**Mus musculus Folr2 (Folate receptor beta) [Q05685]**

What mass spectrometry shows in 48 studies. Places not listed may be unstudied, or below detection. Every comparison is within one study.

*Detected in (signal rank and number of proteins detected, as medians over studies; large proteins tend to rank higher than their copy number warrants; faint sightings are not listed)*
- subcutaneous white adipose tissue: no. 1100 of 6900 (2 studies, 800 to 1400)
- liver-recruited macrophages: no. 1100 of 4600 (1 study)
- gonadal white adipocytes: no. 1500 of 7600 (1 study)
- bone marrow-derived macrophages: no. 1400 of 6300 (5 studies, 540 to 2500)
- epididymal white adipose tissue: no. 1700 of 6200 (3 studies, 1700 to 2600)
- cerebrospinal fluid: no. 1400 of 2800 (1 study)
- skeletal muscle: no. 2700 of 7500 (2 studies, 1900 to 3400)
- adipose tissue: no. 2600 of 6500 (1 study)
- preosteoclasts: no. 2400 of 5600 (1 study)
- superior mesenteric artery: no. 1600 of 2400 (1 study)
- visceral adipose tissue: no. 3200 of 8700 (1 study)
- sciatic nerve: no. 3100 of 6700 (4 studies, 2300 to 3900)
- liver sinusoidal endothelial cells: no. 3100 of 6500 (1 study)
- subcutaneous adipose tissue: no. 3600 of 8700 (1 study)
- thoracic aorta: no. 3700 of 7900 (1 study)
- cultured microglia: no. 3500 of 7000 (1 study)
- liver: no. 3500 of 6600 (17 studies, middle half 3000 to 4300)
- brown adipose tissue: no. 4200 of 7000 (2 studies, 3300 to 5200)
- peritoneal macrophages: no. 4300 of 6800 (1 study)
- intestine: no. 5300 of 8000 (1 study)
- mammary xenograft tumor (Homo sapiens with Mus musculus): no. 5500 of 8100 (1 study)
- embryonic fibroblasts: no. 5800 of 8800 (1 study)
- colon: no. 6000 of 8800 (1 study)

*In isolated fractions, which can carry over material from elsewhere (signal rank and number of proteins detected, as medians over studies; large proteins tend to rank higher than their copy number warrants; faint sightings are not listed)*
- gonadal white adipocytes, culture medium: no. 1900 of 6900 (1 study)

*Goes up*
- membrane fraction of bone marrow cells from INR leukemic mice co-cultured with bone marrow endothelial cells | Compound 27 Elovl1 inhibitor (7 days) vs vehicle | 2-fold (n=3)
- interscapular brown adipose tissue of mice | high-fat diet vs normal chow diet | 2.2-fold (n=4)
- heart tissue of mice | heterozygous Chchd10 mutant knock-in vs wild type | 1.8-fold (n=4)
- liver of adult male mice | 30 °C vs 22 °C housing, both on fast food-mimicking diet for 24 weeks | 1.7-fold (n=5)
- testis of six-week-old male C57 mice | NHWD870 (4 mg/kg, 3 weeks) vs untreated | 1.9-fold (n=3)
- 24 h urine collections from adult LRP2(fl/fl);apoE-Cre mice | proximal tubule megalin deletion vs Cre-negative control, before cardiac arrest and CPR | 13-fold (n=2)

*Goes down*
- Hoxb8-immortalized myeloid progenitors from C57BL/6 mice differentiated into macrophages in culture | CCDC134 knockout vs control sgRen | 1.9-fold (n=4)
- liver of mice fed a choline-deficient, L-amino acid-defined, high-fat diet | CGI-58 ASO vs control ASO, both on CDAHFD | 1.7-fold (n=6)
- livers of adult female mice after 24 h fasting | hepatocyte Tsc1 knockout with RagA GTP vs wild type | 1.4-fold (n=4)
- primary hepatocytes isolated from liver of adult male C57BL/6NTac mice and 2D-cultured vs liver of adult male C57BL/6NTac mice | 24 h 2D culture of primary hepatocytes vs whole liver | 5.4-fold (n=8)
- subcutaneous white adipose tissue of adult male C57BL/6 mice | high-fat diet vs control diet | 2-fold (n=6)
- superior mesenteric artery of 14-week-old mice | smooth muscle-specific LRP1 knockout vs wild type | 4.3-fold (n=4)